== RAN binding protein 6 (RANBP6), Sus scrofa ==

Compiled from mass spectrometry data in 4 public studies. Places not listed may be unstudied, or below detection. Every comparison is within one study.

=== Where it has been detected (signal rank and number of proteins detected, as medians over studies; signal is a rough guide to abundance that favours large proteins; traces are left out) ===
- distal colon [rank 1300 of 3200 (1 study)]
- pancreatic ductal organoids [rank 2200 of 8300 (1 study)]
- jejunum [rank 1600 of 3500 (1 study)]
- liver [rank 2300 of 5600 (1 study)]
- ileum [rank 2100 of 3300 (1 study)]
- pituitary gland [rank 3600 of 6400 (1 study)]